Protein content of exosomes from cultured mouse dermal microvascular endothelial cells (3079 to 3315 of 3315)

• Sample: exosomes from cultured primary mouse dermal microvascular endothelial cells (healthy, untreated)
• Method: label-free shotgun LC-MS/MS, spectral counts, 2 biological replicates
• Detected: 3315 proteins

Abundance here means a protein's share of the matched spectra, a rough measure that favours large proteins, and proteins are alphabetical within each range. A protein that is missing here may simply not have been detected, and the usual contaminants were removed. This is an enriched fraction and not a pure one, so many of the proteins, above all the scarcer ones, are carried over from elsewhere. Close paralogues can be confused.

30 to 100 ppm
• Alpha/beta hydrolase domain-containing protein 17C (Abhd17c) [Q8VCV1]
• Active breakpoint cluster region-related protein (Abr) [Q5SSL4]
• ADAMTS-like protein 2 (Adamtsl2) [Q7TSK7]
• Adenylate cyclase type 9 (Adcy9) [P51830]
• Alkyldihydroxyacetonephosphate synthase, peroxisomal (Agps) [Q8C0I1]
• APC membrane recruitment protein 3 (Amer3) [Q6NS69]
• Anaphase-promoting complex subunit 1 (Anapc1) [P53995]
• Ankyrin repeat domain-containing protein 24 (Ankrd24) [Q80VM7]
• Anthrax toxin receptor-like (Antxrl) [Q8BVM2]
• Aldehyde oxidase 2 (Aox2) [Q5SGK3]
• RNA helicase aquarius (Aqr) [Q8CFQ3]
• ADP-ribosylation factor GTPase-activating protein 1 (Arfgap1) [Q9EPJ9]
• Rho guanine nucleotide exchange factor 17 (Arhgef17) [Q80U35]
• AT-rich interactive domain-containing protein 5B (Arid5b) [Q8BM75]
• Ankyrin repeat and SOCS box protein 2 (Asb2) [Q8K0L0]
• Activating signal cointegrator 1 complex subunit 3 (Ascc3) [E9PZJ8]
• Polycomb group protein ASXL1 (Asxl1) [P59598]
• ATPase family AAA domain-containing protein 5 (Atad5) [Q4QY64]
• Autophagy-related protein 2 homolog A (Atg2a) [Q6P4T0]
• Phospholipid-transporting ATPase VD (Atp10d) [Q8K2X1]
• BRISC and BRCA1-A complex member 2 (Babam2) [Q8K3W0]
• Large proline-rich protein BAG6 (Bag6) [Q9Z1R2]
• Bcl-2-associated transcription factor 1 (Bclaf1) [Q8K019]
• Dehydrogenase/reductase SDR family member 6 (Bdh2) [Q8JZV9]
• Betaine--homocysteine S-methyltransferase 1 (Bhmt) [O35490]
• Ribosome biogenesis protein BRX1 homolog (Brix1) [Q9DCA5]
• Voltage-dependent L-type calcium channel subunit alpha-1D (Cacna1d) [Q99246]
• Voltage-dependent T-type calcium channel subunit alpha-1H (Cacna1h) [O88427]
• Voltage-dependent calcium channel subunit alpha-2/delta-3 (Cacna2d3) [Q9Z1L5]
• Calpain-15 (Capn15) [Q9JLG8]
• Capping protein, Arp2/3 and myosin-I linker protein 2 (Carmil2) [Q3V3V9]
• Cell division cycle and apoptosis regulator protein 1 (Ccar1) [Q8CH18]
• Coiled-coil domain-containing protein 187 (Ccdc187) [Q8C5V8]
• Cell division cycle protein 23 homolog (Cdc23) [Q8BGZ4]
• Cyclin-dependent kinase 11B (Cdk11b) [P24788]
• Cyclin-dependent kinase 13 (Cdk13) [Q69ZA1]
• Cyclin-dependent kinase-like 5 (Cdkl5) [Q3UTQ8]
• Centrosomal protein of 164 kDa (Cep164) [Q5DU05]
• Chromodomain-helicase-DNA-binding protein 9 (Chd9) [Q8BYH8]
• Rab proteins geranylgeranyltransferase component A 2 (Chml) [Q9QZD5]
• Muscarinic acetylcholine receptor M3 (Chrm3) [Q9ERZ3]
• Carboxymethylenebutenolidase homolog (Cmbl) [Q8R1G2]
• Contactin-2 (Cntn2) [Q61330]
• Collagen alpha-1(XIX) chain (Col19a1) [Q0VF58]
• Collagen alpha-6(VI) chain (Col6a6) [Q8C6K9]
• Cytochrome c oxidase subunit 6C (Cox6c) [Q9CPQ1]
• Crooked neck-like protein 1 (Crnkl1) [P63154]
• C-terminal-binding protein 2 (Ctbp2) [P56546]
• Cullin-4A (Cul4a) [Q3TCH7]
• Cullin-9 (Cul9) [Q80TT8]
• Homeobox protein cut-like 1 (Cux1) [P53564]
• Cytochrome P450 2B10 (Cyp2b10) [P12791]
• Diacylglycerol lipase-alpha (Dagla) [Q6WQJ1]
• Death-associated protein kinase 1 (Dapk1) [Q80YE7]
• ATP-dependent RNA helicase DDX54 (Ddx54) [Q8K4L0]
• Probable ATP-dependent RNA helicase DHX40 (Dhx40) [Q6PE54]
• Putative ATP-dependent RNA helicase DHX57 (Dhx57) [Q6P5D3]
• Cell adhesion molecule DSCAML1 (Dscaml1) [Q4VA61]
• tRNA-dihydrouridine(16/17) synthase [NAD(P)(+)]-like (Dus1l) [Q8C2P3]
• Cytoplasmic dynein 2 intermediate chain 2 (Dync2i2) [Q5U4F6]
• Probable rRNA-processing protein EBP2 (Ebna1bp2) [Q9D903]
• Pikachurin (Egflam) [Q4VBE4]
• E3 SUMO-protein ligase EGR2 (Egr2) [P08152]
• EP300-interacting inhibitor of differentiation 3 (Eid3) [Q3V124]
• Translation initiation factor eIF2B subunit epsilon (Eif2b5) [Q8CHW4]
• Echinoderm microtubule-associated protein-like 2 (Eml2) [Q7TNG5]
• ERO1-like protein alpha (Ero1a) [Q8R180]
• RNA-binding protein EWS (Ewsr1) [Q61545]
• Coagulation factor X (F10) [O88947]
• Protein FAM76B (Fam76b) [Q80XP8]
• Protein FAM91A1 (Fam91a1) [Q3UVG3]
• Fanconi anemia group M protein homolog (Fancm) [Q8BGE5]
• F-box/WD repeat-containing protein 11 (Fbxw11) [Q5SRY7]
• Protein fem-1 homolog C (Fem1c) [Q8CEF1]
• Four and a half LIM domains protein 1 (Fhl1) [P97447]
• Folliculin-interacting protein 2 (Fnip2) [Q80TD3]
• FRAS1-related extracellular matrix protein 1 (Frem1) [Q684R7]
• DOMON domain-containing protein FRRS1L (Frrs1l) [B1AXV0]
• Far upstream element-binding protein 1 (Fubp1) [Q91WJ8]
• Plasma alpha-L-fucosidase (Fuca2) [Q99KR8]
• RNA-binding protein FXR1 (Fxr1) [Q61584]
• RNA-binding protein FXR2 (Fxr2) [Q9WVR4]
• Ras GTPase-activating protein-binding protein 1 (G3bp1) [P97855]
• Polypeptide N-acetylgalactosaminyltransferase 10 (Galnt10) [Q6P9S7]
• N-acetylgalactosaminyltransferase 7 (Galnt7) [Q80VA0]
• GRB2-associated and regulator of MAPK protein 2 (Garem2) [Q6PAJ3]
• GTPase-activating Rap/Ran-GAP domain-like protein 3 (Garnl3) [Q3V0G7]
• Zinc finger protein Gfi-1b (Gfi1b) [O70237]
• Sperm motility kinase Y (Gm7168) [A0AUV4]
• Glypican-2 (Gpc2) [Q8BKV1]
• General transcription factor 3C polypeptide 1 (Gtf3c1) [Q8K284]
• Guanylate cyclase 2G (Gucy2g) [Q6TL19]
• Histone deacetylase 5 (Hdac5) [Q9Z2V6]
• Hedgehog-interacting protein (Hhip) [Q7TN16]
• Histone H4 transcription factor (Hinfp) [Q8K1K9]
• Huntingtin-interacting protein 1-related protein (Hip1r) [Q9JKY5]
• Hydroxymethylglutaryl-CoA synthase, cytoplasmic (Hmgcs1) [Q8JZK9]
• Hypoxia up-regulated protein 1 (Hyou1) [Q9JKR6]
• Isoleucine--tRNA ligase, mitochondrial (Iars2) [Q8BIJ6]
• Chromatin-remodeling ATPase INO80 (Ino80) [Q6ZPV2]
• Type II inositol 1,4,5-trisphosphate 5-phosphatase (Inpp5b) [Q8K337]
• Phosphatidylinositide phosphatase SAC2 (Inpp5f) [Q8CDA1]
• Interleukin-1 receptor-associated kinase 1-binding protein 1 (Irak1bp1) [Q9ESJ7]
• Immunoglobulin superfamily containing leucine-rich repeat protein 2 (Islr2) [Q5RKR3]
• Protein ITPRID1 (Itprid1) [Q14B48]
• Lysine-specific demethylase 4A (Kdm4a) [Q8BW72]
• Kelch domain-containing protein 9 (Klhdc9) [Q3USL1]
• Lipopolysaccharide-binding protein (Lbp) [Q61805]
• Lebercilin (Lca5) [Q80ST9]
• Protein lin-54 homolog (Lin54) [Q571G4]
• Lysyl oxidase homolog 3 (Loxl3) [Q9Z175]
• Leucine-rich repeat-containing protein 7 (Lrrc7) [Q80TE7]
• E3 ubiquitin-protein ligase LRSAM1 (Lrsam1) [Q80ZI6]
• Latent-transforming growth factor beta-binding protein 4 (Ltbp4) [Q8K4G1]
• Amine oxidase [flavin-containing] A (Maoa) [Q64133]
• Microtubule-associated protein 1S (Map1s) [Q8C052]
• Mitogen-activated protein kinase 6 (Mapk6) [Q61532]
• DNA replication licensing factor MCM7 (Mcm7) [Q61881]
• Mediator of DNA damage checkpoint protein 1 (Mdc1) [Q5PSV9]
• GATOR2 complex protein MIOS (Mios) [Q8VE19]
• Meiosis-specific nuclear structural protein 1 (Mns1) [Q61884]
• Vacuolar fusion protein MON1 homolog A (Mon1a) [Q6PDG8]
• Large ribosomal subunit protein uL29m (Mrpl47) [Q8K2Y7]
• Methionine synthase reductase (Mtrr) [Q8C1A3]
• Mucin-4 (Muc4) [Q8JZM8]
• Myosin light chain kinase family member 4 (Mylk4) [Q5SUV5]
• Myelin transcription factor 1 (Myt1) [Q8CFC2]
• Probable N-acetyltransferase 14 (Nat14) [Q8BVG8]
• Neuron navigator 1 (Nav1) [Q8CH77]
• Protein kinase C-binding protein NELL2 (Nell2) [Q61220]
• Ribosome quality control complex subunit NEMF (Nemf) [Q8CCP0]
• Nephrocan (Nepn) [Q9CQ76]
• Ephexin-1 (Ngef) [Q8CHT1]
• Tumor necrosis factor receptor superfamily member 16 (Ngfr) [Q9Z0W1]
• Sodium/potassium-transporting ATPase subunit beta-1-interacting protein 2 (Nkain2) [Q4PNJ2]
• NACHT, LRR and PYD domains-containing protein 6 (Nlrp6) [Q91WS2]
• Polynucleotide 5'-hydroxyl-kinase NOL9 (Nol9) [Q3TZX8]
• Ribosome biogenesis protein NOP53 (Nop53) [Q8BK35]
• NPC1-like intracellular cholesterol transporter 1 (Npc1l1) [Q6T3U4]
• NudC domain-containing protein 3 (Nudcd3) [Q8R1N4]
• Protein OS-9 (Os9) [Q8K2C7]
• Prolyl 4-hydroxylase subunit alpha-2 (P4ha2) [Q60716]
• Serine/threonine-protein kinase PAK 4 (Pak4) [Q8BTW9]
• Protein PALS1 (Pals1) [Q9JLB2]
• PAN2-PAN3 deadenylation complex subunit Pan3 (Pan3) [Q640Q5]
• Cone cGMP-specific 3',5'-cyclic phosphodiesterase subunit alpha' (Pde6c) [Q91ZQ1]
• E3 ubiquitin-protein ligase PDZRN3 (Pdzrn3) [Q69ZS0]
• Peflin (Pef1) [Q8BFY6]
• Proline-, glutamic acid- and leucine-rich protein 1 (Pelp1) [Q9DBD5]
• PHD finger protein 21A (Phf21a) [Q6ZPK0]
• Phosphatidylinositol 3-kinase regulatory subunit beta (Pik3r2) [O08908]
• Phosphoinositide 3-kinase regulatory subunit 4 (Pik3r4) [Q8VD65]
• DNA polymerase nu (Poln) [Q7TQ07]
• Protein phosphatase 1 regulatory subunit 15B (Ppp1r15b) [Q8BFW3]
• Protein phosphatase PTC7 homolog (Pptc7) [Q6NVE9]
• Peptidylprolyl isomerase domain and WD repeat-containing protein 1 (Ppwd1) [Q8CEC6]
• Protein arginine N-methyltransferase 9 (Prmt9) [Q3U3W5]
• Serine/threonine-protein kinase PRP4 homolog (Prp4k) [Q61136]
• Protein PRRC2C (Prrc2c) [Q3TLH4]
• Paraspeckle component 1 (Pspc1) [Q8R326]
• Ral GTPase-activating protein subunit alpha-1 (Ralgapa1) [Q6GYP7]
• RNA-binding protein Raly (Raly) [Q64012]
• Ran-binding protein 10 (Ranbp10) [Q6VN19]
• Rap guanine nucleotide exchange factor 2 (Rapgef2) [Q8CHG7]
• Roquin-1 (Rc3h1) [Q4VGL6]
• Required for meiotic nuclear division protein 1 homolog (Rmnd1) [Q8CI78]
• Probable inactive ribonuclease-like protein 12 (Rnase12) [Q5GAM8]
• Ribonuclease H2 subunit B (Rnaseh2b) [Q80ZV0]
• E3 ubiquitin-protein ligase RNF168 (Rnf168) [Q80XJ2]
• Small ribosomal subunit protein eS12 (Rps12) [P63323]
• Repetin (Rptn) [P97347]
• Specifically androgen-regulated gene protein (Sarg) [Q8BI29]
• Scavenger receptor class A member 3 (Scara3) [Q8C850]
• Polycomb protein SCMH1 (Scmh1) [Q8K214]
• Signal peptide, CUB and EGF-like domain-containing protein 2 (Scube2) [Q9JJS0]
• Vesicle-trafficking protein SEC22b (Sec22b) [O08547]
• Protein transport protein Sec24A (Sec24a) [Q3U2P1]
• Histone-lysine N-methyltransferase SETD1B (Setd1b) [Q8CFT2]
• Sphingosine-1-phosphate lyase 1 (Sgpl1) [Q8R0X7]
• SH2 domain-containing protein 7 (Sh2d7) [Q8BI17]
• SH3 and PX domain-containing protein 2A (Sh3pxd2a) [O89032]
• E3 ubiquitin-protein ligase SH3RF1 (Sh3rf1) [Q69ZI1]
• SH3 and multiple ankyrin repeat domains protein 2 (Shank2) [Q80Z38]
• SH2 domain-containing adapter protein B (Shb) [Q6PD21]
• Protein shisa-7 (Shisa7) [Q8C3Q5]
• Ski-like protein (Skil) [Q60665]
• Tricarboxylate transport protein, mitochondrial (Slc25a1) [Q8JZU2]
• Small nuclear ribonucleoprotein Sm D1 (Snrpd1) [P62315]
• Sorting nexin-29 (Snx29) [Q9D3S3]
• Protein SON (Son) [Q9QX47]
• Transcription factor SOX-6 (Sox6) [P40645]
• Transcription factor Sp4 (Sp4) [Q62445]
• Sperm-associated antigen 1 (Spag1) [Q80ZX8]
• Sepiapterin reductase (Spr) [Q64105]
• Sprouty-related, EVH1 domain-containing protein 3 (Spred3) [Q6P6N5]
• Sushi repeat-containing protein SRPX2 (Srpx2) [Q8R054]
• Serine/arginine-rich splicing factor 5 (Srsf5) [O35326]
• Serine/threonine-protein kinase 24 (Stk24) [Q99KH8]
• Striatin-interacting protein 1 (Strip1) [Q8C079]
• Synaptonemal complex protein 1 (Sycp1) [Q62209]
• Synemin (Synm) [Q70IV5]
• Synergin gamma (Synrg) [Q5SV85]
• Tapasin-related protein (Tapbpl) [Q8VD31]
• TBC1 domain family member 1 (Tbc1d1) [Q60949]
• Transcription factor AP-2 gamma (Tfap2c) [Q61312]
• Transforming growth factor beta-1-induced transcript 1 protein (Tgfb1i1) [Q62219]
• Transforming growth factor-beta-induced protein ig-h3 (Tgfbi) [P82198]
• Treslin (Ticrr) [Q8BQ33]
• Toll-like receptor 5 (Tlr5) [Q9JLF7]
• Tumor necrosis factor receptor superfamily member 8 (Tnfrsf8) [Q60846]
• Trinucleotide repeat-containing gene 6B protein (Tnrc6b) [Q8BKI2]
• Transformer-2 protein homolog alpha (Tra2a) [Q6PFR5]
• Zinc finger protein RFP (Trim27) [Q62158]
• E3 ubiquitin-protein ligase TRIM32 (Trim32) [Q8CH72]
• Transcription termination factor 1 (Ttf1) [Q62187]
• Tubulin monoglutamylase TTLL4 (Ttll4) [Q80UG8]
• Ubinuclein-1 (Ubn1) [Q4G0F8]
• E3 UFM1-protein ligase 1 (Ufl1) [Q8CCJ3]
• E3 ubiquitin-protein ligase UHRF1 (Uhrf1) [Q8VDF2]
• E3 ubiquitin-protein ligase UHRF2 (Uhrf2) [Q7TMI3]
• Ubiquitin carboxyl-terminal hydrolase 49 (Usp49) [Q6P9L4]
• Serine/threonine-protein kinase VRK1 (Vrk1) [Q80X41]
• V-set and immunoglobulin domain-containing protein 8 (Vsig8) [Q6P3A4]
• WD repeat-containing protein 48 (Wdr48) [Q8BH57]
• GATOR2 complex protein WDR59 (Wdr59) [Q8C0M0]
• YLP motif-containing protein 1 (Ylpm1) [Q9R0I7]
• Zinc finger and BTB domain-containing protein 11 (Zbtb11) [G5E8B9]
• Endoribonuclease ZC3H12A (Zc3h12a) [Q5D1E7]
• Zinc finger CCCH-type antiviral protein 1-like (Zc3hav1l) [Q8BFR1]
• Zinc finger CCHC domain-containing protein 3 (Zcchc3) [Q8BPK2]
• Zinc finger CCHC domain-containing protein 9 (Zcchc9) [Q8R1J3]
• Zinc finger E-box-binding homeobox 1 (Zeb1) [Q64318]
• AN1-type zinc finger protein 6 (Zfand6) [Q9DCH6]
• Zinc finger protein 90 (Zfp90) [Q61967]
• Zinc finger translocation-associated protein (Zfta) [Q4VA45]
• Zinc finger FYVE domain-containing protein 1 (Zfyve1) [Q810J8]
• Zinc finger and SCAN domain-containing protein 20 (Zscan20) [B2KFW1]